Drosophila melanogaster Dmel\CG1208, Uncharacterized protein, isoform C

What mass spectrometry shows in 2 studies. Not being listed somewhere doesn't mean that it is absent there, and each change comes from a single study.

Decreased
  P. entomophila infection (6 h) vs uninfected — dissected guts of adult male Drosophila melanogaster — 1.5-fold (n=5)
  P. entomophila infection (16 h) vs uninfected — dissected guts of adult male Drosophila melanogaster — 1.8-fold (n=5)
  P. entomophila infection (16 h) vs uninfected — dissected guts of adult female Drosophila melanogaster — 3.4-fold (n=5)
  salm knockdown vs wild type — indirect flight muscles of adult Drosophila melanogaster — 6.2-fold (n=2)

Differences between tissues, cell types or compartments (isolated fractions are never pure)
  jump muscle vs flight muscle — Drosophila melanogaster — 15-fold lower (n=2)